mccc-1 (MethylCrotonoyl-Coenzyme A Carboxylase (Alpha)), Caenorhabditis elegans

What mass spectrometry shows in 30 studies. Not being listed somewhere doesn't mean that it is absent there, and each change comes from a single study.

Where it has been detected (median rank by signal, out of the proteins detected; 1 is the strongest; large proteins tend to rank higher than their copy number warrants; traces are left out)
* intestine; no. 200 of 2100 (1 study)
* whole animal; no. 340 of 4700 (4 studies, 290 to 410)
* gonad; no. 320 of 2500 (1 study)
* whole organism; no. 440 of 3800 (7 studies, 330 to 700)
* whole body; no. 450 of 3300 (8 studies, middle half 320 to 580)
* young adult; no. 560 of 4900 (3 studies, 410 to 620)
* larva; no. 480 of 3300 (1 study)
* L4 larva; no. 440 of 1700 (1 study)
* dauer larva; no. 610 of 3100 (1 study)
* whole body (Caenorhabditis elegans with Salmonella enterica); no. 210 of 320 (1 study)
* adult worm; no. 750 of 2100 (1 study)
* whole worm; no. 700 of 1400 (1 study)
* embryo; no. 1200 of 1900 (1 study)

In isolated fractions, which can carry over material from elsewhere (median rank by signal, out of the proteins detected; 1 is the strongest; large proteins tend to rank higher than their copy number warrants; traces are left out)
* whole animal, insoluble fraction; no. 190 of 3900 (1 study)
* whole-animal lysate, insoluble fraction; no. 250 of 2700 (1 study)
* whole-animal lysate, soluble fraction; no. 550 of 4000 (1 study)
* whole animal, polysomes; no. 490 of 2900 (1 study)

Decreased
* day 6 vs day 0, wild type, in insoluble protein aggregates from Caenorhabditis elegans: 2.1-fold (n=3)
* day 5 vs day 1 of adulthood, wild type, in whole adult C. elegans worms: 1.7-fold (n=4)
* day 15 vs day 1 of adulthood, wild type, in whole adult C. elegans worms: 2-fold (n=4)

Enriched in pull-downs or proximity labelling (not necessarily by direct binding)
* Hsp16.2 pull-down vs pre-immune serum control, at 20 °C, in antiserum co-immunoprecipitations from lysate of mixed-stage Caenorhabditis elegans worms: 2.5-fold (n=3)
* SUTU-7::TurboID pull-down vs rab-3 promoter TurboID control pull-down, in streptavidin pull-downs from whole-worm lysates of Caenorhabditis elegans: 22-fold (n=3)

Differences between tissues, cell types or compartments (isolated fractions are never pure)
* gonad vs intestine, single-worm tissue, in Caenorhabditis elegans: 2.5-fold lower (n=6)
* gonad vs intestine, tissue pooled from five worms, in Caenorhabditis elegans: 3.4-fold lower (n=4)
* gonad vs intestine, in Caenorhabditis elegans: 2.9-fold lower (n=3)